**Protein abundance in wild-type Pseudomonas putida KT2440 cells in early exponential growth (1 to 439 of 2637)**

Wild-type cells of the soil bacterium Pseudomonas putida KT2440 were grown without added fluoride and harvested at the start of exponential growth. Whole-cell proteins were measured by label-free mass spectrometry. These cells serve as the reference for a study of how the bacterium tolerates fluoride, which it normally exports through the CrcB channel.

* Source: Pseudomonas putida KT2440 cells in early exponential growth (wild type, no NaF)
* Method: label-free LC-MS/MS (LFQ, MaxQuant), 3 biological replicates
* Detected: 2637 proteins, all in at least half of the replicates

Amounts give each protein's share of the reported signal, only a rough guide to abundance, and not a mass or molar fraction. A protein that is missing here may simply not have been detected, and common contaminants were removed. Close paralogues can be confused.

rank	symbol	protein name	share (ppm)	found in
1	tufB	Elongation factor Tu-B	17000	3/3
2	rplL	Large ribosomal subunit protein bL12	12000	3/3
3	capB	Cold shock protein CapB	11000	3/3
4	acpP	Acyl carrier protein	11000	3/3
5	rpsE	Small ribosomal subunit protein uS5	8000	3/3
6	rpsP	Small ribosomal subunit protein bS16	7900	3/3
7	rpsI	Small ribosomal subunit protein uS9	7800	3/3
8	oprF	Outer membrane porin F	7700	3/3
9	fusA	Elongation factor G 1	7500	3/3
10	rpsD	Small ribosomal subunit protein uS4	7400	3/3
11	cspA-II	Nucleic acid cold-shock chaperone	7400	3/3
12	rplV	Large ribosomal subunit protein uL22	7200	3/3
13	rplJ	Large ribosomal subunit protein uL10	7200	3/3
14	rplA	Large ribosomal subunit protein uL1	6900	3/3
15	rplY	Large ribosomal subunit protein bL25	6800	3/3
16	rplC	Large ribosomal subunit protein uL3	6800	3/3
17	rpsA	30S ribosomal protein S1	6700	3/3
18	rplF	Large ribosomal subunit protein uL6	6500	3/3
19	rplE	Large ribosomal subunit protein uL5	6500	3/3
20	rplS	Large ribosomal subunit protein bL19	6300	3/3
21	ndk	Nucleoside diphosphate kinase	6200	3/3
22	rpmA	Large ribosomal subunit protein bL27	6200	3/3
23	rplD	Large ribosomal subunit protein uL4	6200	3/3
24	rpsH	Small ribosomal subunit protein uS8	6200	3/3
25	rplW	Large ribosomal subunit protein uL23	6100	3/3
26	rplB	Large ribosomal subunit protein uL2	6100	3/3
27	rplI	Large ribosomal subunit protein bL9	6000	3/3
28	rplN	Large ribosomal subunit protein uL14	5900	3/3
29	rpsK	Small ribosomal subunit protein uS11	5900	3/3
30	rplM	Large ribosomal subunit protein uL13	5900	3/3
31	rpsB	Small ribosomal subunit protein uS2	5800	3/3
32	hpd	4-hydroxyphenylpyruvate dioxygenase	5700	3/3
33	rplQ	Large ribosomal subunit protein bL17	5600	3/3
34	lpdG	Dihydrolipoyl dehydrogenase	5600	3/3
35	rplR	Large ribosomal subunit protein uL18	5400	3/3
36	rplX	Large ribosomal subunit protein uL24	5300	3/3
37	tsf	Elongation factor Ts	5200	3/3
38	rpsL	Small ribosomal subunit protein uS12	5200	3/3
39	atpD	ATP synthase subunit beta	5200	3/3
40	sucC	Succinate--CoA ligase [ADP-forming] subunit beta	5100	3/3
41	groES	Co-chaperonin GroES	5100	3/3
42	amaB	Aldehyde dehydrogenase (NAD(+))	5000	3/3
43	arcB	Ornithine carbamoyltransferase, catabolic	5000	3/3
44	rplU	Large ribosomal subunit protein bL21	5000	3/3
45	groEL	Chaperonin GroEL	4900	3/3
46	atpA	ATP synthase subunit alpha	4900	3/3
47	rpsG	Small ribosomal subunit protein uS7	4800	3/3
48	sucD	Succinate--CoA ligase	4800	3/3
49	tsaA	Alkyl hydroperoxide reductase C	4700	3/3
50	rplO	Large ribosomal subunit protein uL15	4700	3/3
51	rplK	Large ribosomal subunit protein uL11	4600	3/3
52	rpsJ	Small ribosomal subunit protein uS10	4600	3/3
53	rpsM	Small ribosomal subunit protein uS13	4500	3/3
54	rpsQ	Small ribosomal subunit protein uS17	4400	3/3
55	arcA	Arginine deiminase	4400	3/3
56	rplP	Large ribosomal subunit protein uL16	4400	3/3
57	rpmG	Large ribosomal subunit protein bL33	4300	3/3
58	oprH	Outer membrane protein H1	4100	3/3
59	rpmE	Large ribosomal subunit protein bL31	4000	3/3
60	rpsC	Small ribosomal subunit protein uS3	3900	3/3
61	PP_1780	Putative mannosyltransferase	3900	3/3
62	pal	Peptidoglycan-associated lipoprotein	3900	3/3
63	tig	Trigger factor	3800	3/3
64	efp	Elongation factor P	3700	3/3
65	hupB	DNA binding regulator, beta subunit B	3600	3/3
66	rpsR	Small ribosomal subunit protein bS18	3600	3/3
67	znuC	Zinc import ATP-binding protein ZnuC	3600	3/3
68	dnaK	Chaperone protein DnaK	3400	3/3
69	rplT	Large ribosomal subunit protein bL20	3400	3/3
70	nusG	Transcription termination/antitermination protein NusG	3400	3/3
71	rpoA	DNA-directed RNA polymerase subunit alpha	3300	3/3
72	putA	Bifunctional protein PutA	3300	3/3
73	trxA	Thioredoxin	3200	3/3
74	rpmD	Large ribosomal subunit protein uL30	3200	3/3
75	pnp	Polyribonucleotide nucleotidyltransferase	3100	3/3
76	rpsF	Small ribosomal subunit protein bS6	3000	3/3
77	rpmB	Large ribosomal subunit protein bL28	2900	3/3
78	adhP	Short-chain alcohol dehydrogenase	2900	3/3
79	hupN	Putative DNA-binding protein HU, form N	2800	3/3
80	phhB	Pterin-4-alpha-carbinolamine dehydratase	2800	3/3
81	sodB	Superoxide dismutase [Fe]	2800	3/3
82	sucB	Dihydrolipoyllysine-residue succinyltransferase component of 2-oxoglutarate dehydrogenase complex	2700	3/3
83	rpsS	Small ribosomal subunit protein uS19	2700	3/3
84	idh	Isocitrate dehydrogenase	2700	3/3
85	typA	50S ribosomal subunit assembly factor BipA	2700	3/3
86	rpoB	DNA-directed RNA polymerase subunit beta	2600	3/3
87	rpoC	DNA-directed RNA polymerase subunit beta'	2400	3/3
88	rpsN	Small ribosomal subunit protein uS14	2400	3/3
89	ygaU	Regulator of murein cross-linking	2400	3/3
90	oprD	Basic-amino-acid specific porin OprD	2300	3/3
91	gltB	L-glutamate synthase(NADPH) alpha subunit	2300	3/3
92	PP_0913	Peptidase_M75 domain-containing protein	2200	3/3
93	aceA	Isocitrate lyase	2200	3/3
94	tufA	Elongation factor Tu-A	2100	3/3
95	nusA	Transcription termination/antitermination protein NusA	2100	3/3
96	mqo2	Probable malate:quinone oxidoreductase 2	2100	3/3
97	hpf	Ribosome hibernation promoting factor	2100	3/3
98	ahpC	Alkyl hydroperoxide reductase C	2000	3/3
99	PP_4870	Azurin	2000	3/3
100	PP_3089	Type VI secretion system effector, Hcp1 family	2000	3/3
101	sdhB	Succinate dehydrogenase iron-sulfur subunit	2000	3/3
102	etfA	Electron transfer flavoprotein subunit alpha	2000	3/3
103	purA	Adenylosuccinate synthetase	2000	3/3
104	PP_1366	Transcriptional regulator MvaT, P16 subunit	2000	3/3
105	arcC	Carbamate kinase	1900	3/3
106	aceF	Acetyltransferase component of pyruvate dehydrogenase complex	1900	3/3
107	davT	5-aminovalerate aminotransferase DavT	1900	3/3
108	xdhB	Xanthine dehydrogenase subunit XdhB	1900	3/3
109	aldB-I	Aldehyde dehydrogenase	1900	3/3
110	hmgB	Fumarylacetoacetase	1900	3/3
111	icd	Isocitrate dehydrogenase	1800	3/3
112	rpsU	Small ribosomal subunit protein bS21	1800	3/3
113	ahcY	Adenosylhomocysteinase	1800	3/3
114	aceE	Pyruvate dehydrogenase E1 component	1800	3/3
115	fabB	3-oxoacyl-[acyl-carrier-protein] synthase 1	1800	3/3
116	fba	Fructose-1,6-bisphosphate aldolase	1800	3/3
117	accB	Biotin carboxyl carrier protein of acetyl-CoA carboxylase	1800	3/3
118	etfB	Electron transfer flavoprotein subunit beta	1800	3/3
119	rpsO	Small ribosomal subunit protein uS15	1700	3/3
120	guaA	GMP synthase [glutamine-hydrolyzing]	1700	3/3
121	oprG	Outer membrane protein OprG	1700	3/3
122	betB	Betaine aldehyde dehydrogenase	1700	3/3
123	ilvE	Branched-chain-amino-acid aminotransferase	1700	3/3
124	sucA	Oxoglutarate dehydrogenase (succinyl-transferring)	1600	3/3
125	gapB	Glyceraldehyde-3-phosphate dehydrogenase	1600	3/3
126	ribH	6,7-dimethyl-8-ribityllumazine synthase	1600	3/3
127	ppiB	Peptidyl-prolyl cis-trans isomerase	1600	3/3
128	rpmJ	Large ribosomal subunit protein bL36	1600	3/3
129	acnB	Aconitate hydratase B	1600	3/3
130	ohr	Organic hydroperoxide resistance protein	1600	3/3
131	PP_4981	UPF0312 protein PP_4981	1600	3/3
132	PP_4514	Putative esterase of the alpha-beta hydrolase superfamily	1600	3/3
133	ppa	Inorganic pyrophosphatase	1600	3/3
134	pydB	D-hydantoinase/dihydropyrimidinase	1600	3/3
135	deaD	ATP-dependent RNA helicase DeaD	1500	3/3
136	sdhA	Succinate dehydrogenase flavoprotein subunit	1500	3/3
137	glyA2	Serine hydroxymethyltransferase 2	1500	3/3
138	rpmI	Large ribosomal subunit protein bL35	1500	3/3
139	atpG	ATP synthase gamma chain	1500	3/3
140	kauB	4-guanidinobutyraldehyde dehydrogenase	1500	3/3
141	atpC	ATP synthase epsilon chain	1500	3/3
142	prs	Ribose-phosphate pyrophosphokinase	1500	3/3
143	iscS	Cysteine desulfurase IscS	1500	3/3
144	livK	Branched-chain amino acids ABC transporter-periplasmic leucine binding subunit	1500	3/3
145	eno	Enolase	1500	3/3
146	infB	Translation initiation factor IF-2	1400	3/3
147	fdhA	Formaldehyde dehydrogenase	1400	3/3
148	grxD	Glutaredoxin	1400	3/3
149	ridA	Aminoacrylate/iminopropionate hydrolase/deaminase	1400	3/3
150	ilvC	Ketol-acid reductoisomerase (NADP(+))	1400	3/3
151	tktA	Transketolase	1400	3/3
152	accC	Biotin carboxylase	1400	3/3
153	glyQ	Glycine--tRNA ligase alpha subunit	1400	3/3
154	argG	Argininosuccinate synthase	1400	3/3
155	guaB	Inosine-5-monophosphate dehydrogenase	1400	3/3
156	mmsB	3-hydroxyisobutyrate dehydrogenase	1400	3/3
157	glnK	Activator of NRII(GlnL/NtrB) phosphatase	1400	3/3
158	infA	Translation initiation factor IF-1	1300	3/3
159	rpmF	Large ribosomal subunit protein bL32	1300	3/3
160	PP_5007	Polyhydroxyalkanoate granule-associated protein GA2	1300	3/3
161	mmsA-II	Methylmalonate-semialdehyde dehydrogenase	1300	3/3
162	betX	Choline / betaine / carnitine ABC transporter-substrate binding protein BetX	1300	3/3
163	atpH	ATP synthase subunit delta	1300	3/3
164	pycB	Pyruvate carboxylase subunit B	1300	3/3
165	davD	Glutarate-semialdehyde dehydrogenase	1300	3/3
166	maeB	Malic enzyme B	1300	3/3
167	petC	Ubiquinol--cytochrome c reductase, cytochrome c1	1300	3/3
168	gmd	GDP-mannose 4,6-dehydratase	1300	3/3
169	fabA	3-hydroxydecanoyl-[acyl-carrier-protein] dehydratase	1200	3/3
170	tyrB	Aminotransferase	1200	3/3
171	glnA	Glutamine synthetase	1200	3/3
172	PP_1794	DUF4214 domain-containing protein	1200	3/3
173	infC	Translation initiation factor IF-3	1200	3/3
174	purM	Phosphoribosylformylglycinamidine cyclo-ligase	1200	3/3
175	aspS	Aspartate--tRNA(Asp/Asn) ligase	1200	3/3
176	carB	Carbamoyl phosphate synthase large chain	1200	3/3
177	carA	Carbamoyl phosphate synthase small chain	1200	3/3
178	thrS	Threonine--tRNA ligase	1200	3/3
179	purH	Bifunctional purine biosynthesis protein PurH	1200	3/3
180	ssb	Single-stranded DNA-binding protein	1200	3/3
181	nrdA	Ribonucleoside-diphosphate reductase	1200	3/3
182	PP_3765	H-NS family protein MvaT	1200	3/3
183	PP_1157	Acetolactate synthase	1200	3/3
184	htpG	Chaperone protein HtpG	1200	3/3
185	glyA1	Serine hydroxymethyltransferase 1	1200	3/3
186	lpxC	UDP-3-O-acyl-N-acetylglucosamine deacetylase	1100	3/3
187	dacA	Serine-type D-Ala-D-Ala carboxypeptidase	1100	3/3
188	metK	S-adenosylmethionine synthase	1100	3/3
189	PP_2648	Universal stress protein family	1100	3/3
190	aspA	Aspartate ammonia-lyase	1100	3/3
191	PP_3924	SCP2 domain-containing protein	1100	3/3
192	grpE	Protein GrpE	1100	3/3
193	slyD	Peptidyl-prolyl cis-trans isomerase	1100	3/3
194	suhB	Inositol-1-monophosphatase	1100	3/3
195	tpx	Thiol peroxidase	1100	3/3
196	dnaN	Beta sliding clamp	1100	3/3
197	trxB	Thioredoxin reductase	1100	3/3
198	rne	Ribonuclease E	1000	3/3
199	slyB	Outer membrane lipoprotein	1000	3/3
200	ivd	Isovaleryl-CoA dehydrogenase	1000	3/3
201	galU	UTP--glucose-1-phosphate uridylyltransferase	1000	3/3
202	ppiC-II	Peptidyl-prolyl cis-trans isomerase C (Rotamase C)	1000	3/3
203	fliC	Flagellin	1000	3/3
204	greA	Transcription elongation factor GreA	1000	3/3
205	oprQ	Outer-membrane porin D	1000	3/3
206	PP_4473	Aspartate kinase	990	3/3
207	purC	Phosphoribosylaminoimidazole-succinocarboxamide synthase	990	3/3
208	fabG	3-oxoacyl-[acyl-carrier-protein] reductase	990	3/3
209	ppsA	Phosphoenolpyruvate synthase	980	3/3
210	PP_0696	Energy transducer TonB	980	3/3
211	mreB	Cell shape-determining protein MreB	970	3/3
212	PP_3988	ATP-binding protein	970	3/3
213	hglS	2-oxoadipate dioxygenase/decarboxylase	970	3/3
214	alaS	Alanine--tRNA ligase	950	3/3
215	pepA	Probable cytosol aminopeptidase	950	3/3
216	rpsT	Small ribosomal subunit protein bS20	950	3/3
217	ettA	Energy-dependent translational throttle protein EttA	950	3/3
218	serA	D-3-phosphoglycerate dehydrogenase	950	3/3
219	rpmH	Large ribosomal subunit protein bL34	940	3/3
220	rho	Transcription termination factor Rho	930	3/3
221	yeaG	Protein kinase	930	3/3
222	pyrG	CTP synthase	930	3/3
223	gcvH2	Glycine cleavage system H protein 2	930	3/3
224	gltA	Citrate synthase	930	3/3
225	hfq	RNA-binding protein Hfq	930	3/3
226	PP_0168	Putative surface adhesion protein	920	3/3
227	rhlE	ATP-dependent RNA helicase RhlE	920	3/3
228	pgk	Phosphoglycerate kinase	910	3/3
229	nuoG	NADH-quinone oxidoreductase subunit G	910	3/3
230	fur	Ferric uptake regulation protein	900	3/3
231	PP_0368	Putative Acyl-CoA dehydrogenase	900	3/3
232	purB	Adenylosuccinate lyase	890	3/3
233	obg	GTPase Obg	880	3/3
234	algP	Transcriptional regulatory protein AlgP	870	3/3
235	oprI	Major outer membrane lipoprotein	860	3/3
236	oprE	Outer-membrane porin E	860	3/3
237	murA	UDP-N-acetylglucosamine 1-carboxyvinyltransferase	850	3/3
238	fklB-I	Peptidyl-prolyl cis-trans isomerase	850	3/3
239	rffG	dTDP-glucose 4,6-dehydratase	850	3/3
240	clpP	ATP-dependent Clp protease proteolytic subunit	840	3/3
241	prpC	Citrate synthase	840	3/3
242	atpF	ATP synthase subunit b	830	3/3
243	leuS	Leucine--tRNA ligase	830	3/3
244	hmgA	Homogentisate 1,2-dioxygenase	830	3/3
245	dps	DNA-binding stress protein	830	3/3
246	rpoZ	DNA-directed RNA polymerase subunit omega	820	3/3
247	spuD	Spermidine/putrescine ABC transporter-periplasmic subunit	810	3/3
248	argD	Acetylornithine aminotransferase	810	3/3
249	rsfS	Ribosomal silencing factor RsfS	810	3/3
250	argT	Lysine / arginine / ornithine ABC transporter-periplasmic binding protein	810	3/3
251	nuoB	NADH-quinone oxidoreductase subunit B	800	3/3
252	gltI	Glutamate / aspartate ABC transporter-periplasmic binding protein	800	3/3
253	PP_3288	Universal stress protein family	800	3/3
254	PP_0064	Uncharacterized protein	790	3/3
255	adk	Adenylate kinase	790	3/3
256	katG	Catalase-peroxidase	780	3/3
257	PP_2928	Saccharopine dehydrogenase	780	3/3
258	bkdB	Dihydrolipoamide acetyltransferase component of pyruvate dehydrogenase complex	780	3/3
259	serS	Serine--tRNA ligase	770	3/3
260	sseA	Putative 3-mercaptopyruvate sulfurtransferase	770	3/3
261	folD2	Bifunctional protein FolD 2	770	3/3
262	recG	ATP-dependent DNA helicase RecG	760	3/3
263	pvdH	Diaminobutyrate-2-oxoglutarate transaminase	750	3/3
264	dksA	RNA polymerase-binding transcription factor DksA	750	3/3
265	nspC	Carboxynorspermidine/carboxyspermidine decarboxylase	750	3/3
266	PP_2006	Protein OrfX2/OrfX3/P47 domain-containing protein	750	3/3
267	PP_5392	Beta-propeller fold lactonase family protein	750	3/3
268	PP_0753	Putative Lipoprotein	740	3/3
269	ftsZ	Cell division protein FtsZ	740	3/3
270	PP_3834	KaiC domain-containing protein	740	3/3
271	PP_4872	UPF0313 protein PP_4872	740	3/3
272	hslU	ATP-dependent protease ATPase subunit HslU	730	3/3
273	ispH	4-hydroxy-3-methylbut-2-enyl diphosphate reductase	720	3/3
274	argB	Acetylglutamate kinase	720	3/3
275	PP_1600	Skp-like protein	720	3/3
276	davA	5-aminopentanamidase	720	3/3
277	csrA	Translational regulator CsrA	710	3/3
278	secB	Protein-export protein SecB	710	3/3
279	iscU	Iron-sulfur cluster assembly scaffold protein IscU	710	3/3
280	dapD	2,3,4,5-tetrahydropyridine-2,6-dicarboxylate N-succinyltransferase	710	3/3
281	PP_0766	DUF1329 domain-containing protein	710	3/3
282	ychF	Ribosome-binding ATPase YchF	700	3/3
283	liuC	Methylglutaconyl-CoA hydratase	700	3/3
284	PP_4178	Dienelactone hydrolase family protein	700	3/3
285	bkdAB	Branched-chain alpha-keto acid dehydrogenase complex, beta subunit	700	3/3
286	PP_5395	DUF43 domain-containing protein	700	3/3
287	frr	Ribosome-recycling factor	700	3/3
288	spuC-II	Polyamine:pyruvate transaminase	700	3/3
289	rfbC	dTDP-4-dehydrorhamnose 3,5-epimerase	690	3/3
290	xpt	Xanthine phosphoribosyltransferase	690	3/3
291	tolC	Agglutination protein	690	3/3
292	PP_1478	Putative Xenobiotic reductase	690	3/3
293	cyoA	Ubiquinol oxidase subunit 2	680	3/3
294	metG	Methionine--tRNA ligase	680	3/3
295	purE	N5-carboxyaminoimidazole ribonucleotide mutase	680	3/3
296	valS	Valine--tRNA ligase	680	3/3
297	pheT	Phenylalanine--tRNA ligase beta subunit	680	3/3
298	bkdAA	2-oxoisovalerate dehydrogenase subunit alpha	670	3/3
299	PP_1786	Putative Glycosyl transferase	670	3/3
300	bktB	Beta-ketothiolase BktB	670	3/3
301	PP_2099	DUF469 domain-containing protein	670	3/3
302	erpA	Iron-sulfur cluster insertion protein ErpA	660	3/3
303	lpdV	Dihydrolipoyl dehydrogenase	660	3/3
304	fabV	Enoyl-[acyl-carrier-protein] reductase [NADH]	660	3/3
305	fabZ	3-hydroxyacyl-[acyl-carrier-protein] dehydratase FabZ	660	3/3
306	glnS	Glutamine--tRNA ligase	650	3/3
307	accD	Acetyl-coenzyme A carboxylase carboxyl transferase subunit beta	650	3/3
308	pykA	Pyruvate kinase	650	3/3
309	PP_1726	ABC transporter, periplasmic binding protein	650	3/3
310	PP_0116	Putative lipoprotein	640	3/3
311	rfbA	Glucose-1-phosphate thymidylyltransferase	640	3/3
312	proS	Proline--tRNA ligase	640	3/3
313	nrdB	Ribonucleoside-diphosphate reductase subunit beta	640	3/3
314	hmgC	Maleylacetoacetate isomerase	640	3/3
315	gatA	Glutamyl-tRNA(Gln) amidotransferase subunit A	640	3/3
316	der	GTPase Der	630	3/3
317	purL	Phosphoribosylformylglycinamidine synthase	630	3/3
318	PP_2550	Probable transcriptional regulatory protein PP_2550	630	3/3
319	clpX	ATP-dependent Clp protease ATP-binding subunit ClpX	630	3/3
320	PP_2187	Universal stress protein family	630	3/3
321	PP_0897	Fumarate hydratase class I	620	3/3
322	PP_1791	Putative Aldolase/synthase	620	3/3
323	gpmI	2,3-bisphosphoglycerate-independent phosphoglycerate mutase	620	3/3
324	cysK	Cysteine synthase	620	3/3
325	PP_1121	OmpA family protein	620	3/3
326	PP_4944	Carbamoyltransferase	620	3/3
327	PP_4448	DUF87 domain-containing protein	610	3/3
328	lysS	Lysine--tRNA ligase	610	3/3
329	purD	Phosphoribosylamine--glycine ligase	610	3/3
330	dcd	dCTP deaminase	600	3/3
331	PP_3445	DUF1173 domain-containing protein	600	3/3
332	metQ	Methionine ABC transporter, periplasmic binding protein	600	3/3
333	ydiJ	D-2-hydroxyglutarate dehydrogenase	600	3/3
334	accA	Acetyl-coenzyme A carboxylase carboxyl transferase subunit alpha	600	3/3
335	frmA	Formaldehyde dehydrogenase, glutathione-dependent	590	3/3
336	PP_4377	Putative Flagellin FlaG	590	3/3
337	pstS	Phosphate-binding protein PstS	590	3/3
338	pyrH	Uridylate kinase	580	3/3
339	rpmC	Large ribosomal subunit protein uL29	580	3/3
340	PP_0765	Adhesin	580	3/3
341	PP_1659	Cytochrome C	580	3/3
342	apeB	Probable M18 family aminopeptidase 2	580	3/3
343	pgi2	Glucose-6-phosphate isomerase 2	580	3/3
344	PP_5156	DUF4399 domain-containing protein	580	3/3
345	gbcA	Putative glycine-betaine dioxygenase subunit	570	3/3
346	eda	2-dehydro-3-deoxy-phosphogluconate aldolase	570	3/3
347	fdxA	Ferredoxin 1	570	3/3
348	hutU	Urocanate hydratase	570	3/3
349	ileS	Isoleucine--tRNA ligase	570	3/3
350	dapA	4-hydroxy-tetrahydrodipicolinate synthase	570	3/3
351	dnaJ	Chaperone protein DnaJ	570	3/3
352	ttg2D	Toluene tolerance protein	570	3/3
353	artJ	L-arginine ABC transporter-periplasmic binding subunit	570	3/3
354	cyoB	Cytochrome bo(3) ubiquinol oxidase subunit 1	560	3/3
355	amaA	L-pipecolate oxidase	560	3/3
356	tolB	Tol-Pal system protein TolB	560	3/3
357	nfuA	Fe/S biogenesis protein NfuA	560	3/3
358	rimO	Ribosomal protein uS12 methylthiotransferase RimO	560	3/3
359	PP_2217	Enoyl-CoA hydratase	560	3/3
360	rpiA	Ribose-5-phosphate isomerase A	550	3/3
361	rbbA	Ribosome-associated ATPase	550	3/3
362	ppnP	Pyrimidine/purine nucleoside phosphorylase	550	3/3
363	minD	Septum site-determining protein MinD	550	3/3
364	ftsA	Cell division protein FtsA	540	3/3
365	rimP	Ribosome maturation factor RimP	540	3/3
366	dapB	4-hydroxy-tetrahydrodipicolinate reductase	540	3/3
367	glcB	Malate synthase G	540	3/3
368	purK	N5-carboxyaminoimidazole ribonucleotide synthase	530	3/3
369	amiC	N-acetylmuramoyl-L-alanine amidase	530	3/3
370	PP_0763	Medium-chain-fatty-acid CoA ligase	530	3/3
371	argS	Arginine--tRNA ligase	530	3/3
372	fabD	Malonyl CoA-acyl carrier protein transacylase	530	3/3
373	purF	Amidophosphoribosyltransferase	520	3/3
374	rpoD	RNA polymerase sigma factor RpoD	520	3/3
375	recA	Protein RecA	520	3/3
376	prfB	Peptide chain release factor 2	520	3/3
377	PP_0637	Transposase	520	3/3
378	PP_0804	Protein secretion ABC efflux system, permease and ATP-binding protein	510	2/3
379	atoA	3-oxoadipate CoA-transferase	510	3/3
380	hemL	Glutamate-1-semialdehyde 2,1-aminomutase	510	3/3
381	PP_0370	Acyl-CoA dehydrogenase family protein	510	3/3
382	clpB	Chaperone protein ClpB	500	3/3
383	hisA	1-(5-phosphoribosyl)-5-[(5-phosphoribosylamino)methylideneamino] imidazole-4-carboxamide isomerase	500	3/3
384	nuoF	NADH-quinone oxidoreductase subunit F	500	3/3
385	opmQ	Pyoverdine export outer membrane protein OpmQ	500	3/3
386	PP_3904	Uncharacterized protein	500	3/3
387	nuoC	NADH-quinone oxidoreductase subunit C/D	490	3/3
388	amaC	Aminotransferase	490	3/3
389	fpvA	Outer membrane ferripyoverdine receptor FpvA, TonB-dependent	490	3/3
390	mcpP	Methyl-accepting chemotaxis protein McpP	490	3/3
391	thiG	Thiazole synthase	480	3/3
392	PP_1352	Nucleotide-binding protein PP_1352	480	3/3
393	acnA-I	Aconitate hydratase	480	3/3
394	purU-II	Formyltetrahydrofolate deformylase	480	3/3
395	PP_1348	Putative MutT/nudix family protein/thiamine-phosphate pyrophosphorylase	480	3/3
396	betA	Oxygen-dependent choline dehydrogenase	480	3/3
397	ansB	Glutaminase-asparaginase	480	3/3
398	argC1	N-acetyl-gamma-glutamyl-phosphate reductase 1	480	3/3
399	truB	tRNA pseudouridine synthase B	480	3/3
400	edd	Phosphogluconate dehydratase	480	3/3
401	oprN	Multidrug efflux RND outer membrane protein OprN	470	3/3
402	hslV	ATP-dependent protease subunit HslV	470	3/3
403	PP_0747	Hypoxanthine-guanine phosphoribosyltransferase	470	3/3
404	hslO	33 kDa chaperonin	470	3/3
405	rluB	Pseudouridine synthase	470	3/3
406	glmU	Bifunctional protein GlmU	460	3/3
407	qor-I	Quinone oxidoreductase	460	3/3
408	gyrA	DNA gyrase subunit A	460	3/3
409	fdoG	Formate dehydrogenase-O major subunit	460	3/3
410	gyrB	DNA gyrase subunit B	460	3/3
411	fdx	2Fe-2S ferredoxin	460	3/3
412	gatB	Aspartyl/glutamyl-tRNA(Asn/Gln) amidotransferase subunit B	450	3/3
413	mqo1	Probable malate:quinone oxidoreductase 1	450	3/3
414	atoB	3-oxoadipate CoA-transferase	450	3/3
415	mccA	Methylcrotonyl-CoA carboxylase biotin-containing subunit alpha	450	3/3
416	cynT	Carbonic anhydrase	450	3/3
417	davB	Lysine 2-monooxygenase	450	3/3
418	PP_4867	Branched-chain amino acid ABC transporter, periplasmic amino acid-binding protein (BraC-like)	450	3/3
419	PP_3693	Putative Transcriptional regulator MvaT, P16 subunit	450	3/3
420	speC	Ornithine decarboxylase	450	3/3
421	rdgC	Recombination-associated protein RdgC	440	3/3
422	iscA	Iron-binding protein IscA	440	3/3
423	ttgR	Probable HTH-type transcriptional regulator TtgR	440	3/3
424	hisH	Imidazole glycerol phosphate synthase subunit HisH	440	3/3
425	PP_4293	Nucleoside-specific outer membrane channel protein Tsx	440	3/3
426	PP_3091	ImcF-like family protein	440	3/3
427	PP_0998	DUF5064 domain-containing protein	440	3/3
428	yqeF	Acetyl-CoA acetyltransferase	440	3/3
429	tyrS	Tyrosine--tRNA ligase	440	3/3
430	PP_0412	Polyamine ABC transporter, periplasmic polyamine-binding protein	430	3/3
431	argJ	Arginine biosynthesis bifunctional protein ArgJ	430	3/3
432	yajC	Sec translocon accessory complex subunit YajC	430	3/3
433	trhO	tRNA uridine(34) hydroxylase	430	3/3
434	pyrC	Dihydroorotase	430	3/3
435	rbfA	Ribosome-binding factor A	430	3/3
436	PP_4203	Electron transfer flavoprotein-ubiquinone oxidoreductase	430	3/3
437	PP_1661	Putative Dehydrogenase subunit	420	3/3
438	PP_4017	JmjC domain-containing protein	420	3/3
439	pyrF	Orotidine 5'-phosphate decarboxylase	420	3/3

Elongation factor Tu, ribosomal proteins, cold-shock proteins and acyl carrier protein lead the list, as expected for rapidly growing cells committing a large share of their protein to translation. Chaperonins GroEL/GroES, ATP synthase subunits and succinyl-CoA ligase also rank high.